## CRWN2 (Protein CROWDED NUCLEI 2) in Arabidopsis thaliana

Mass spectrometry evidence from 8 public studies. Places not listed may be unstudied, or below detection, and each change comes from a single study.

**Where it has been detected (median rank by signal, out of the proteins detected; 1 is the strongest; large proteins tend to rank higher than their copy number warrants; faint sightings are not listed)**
- embryo  #1100 of 1900 (1 study)
- seedling  #3300 of 5400 (2 studies, 3000 to 3500)

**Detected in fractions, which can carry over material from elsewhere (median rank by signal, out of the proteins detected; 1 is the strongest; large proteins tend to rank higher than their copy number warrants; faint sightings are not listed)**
- leaf nuclei, nuclear extract  #290 of 1600 (1 study)

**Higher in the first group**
- phosphate vs phosphate-starved [Arabidopsis thaliana suspension cell cultures]: 1.7× (n=4)

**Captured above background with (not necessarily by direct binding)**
- PNET1-TurboID pull-down vs wild type [streptavidin pull-downs of biotinylated proteins from 4-day-old Arabidopsis thaliana seedlings]: quantified only in PNET1-TurboID (n=2)
- CRWN1-TurboID pull-down vs wild-type control [streptavidin pull-downs from one-week-old Arabidopsis thaliana seedlings]: quantified only in CRWN1 bait (n=3)
- CRWN2-TurboID pull-down vs wild-type control [streptavidin pull-downs from one-week-old Arabidopsis thaliana seedlings]: quantified only in CRWN2 bait (n=3)
- CRWN3-TurboID pull-down vs wild-type control [streptavidin pull-downs from one-week-old Arabidopsis thaliana seedlings]: quantified only in CRWN3 bait (n=3)
- histone H2B-TurboID pull-down vs nuclear TurboID-YFP control [biotin-labelled streptavidin pull-downs from transgenic Arabidopsis thaliana seedlings expressing nuclear TurboID-YFP]: 2.5× (n=3)

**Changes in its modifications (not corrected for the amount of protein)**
- S911 phosphorylation (Q9SAF6): phosphate vs phosphate-starved [Arabidopsis thaliana suspension cell cultures]: quantified only in phosphate (n=4)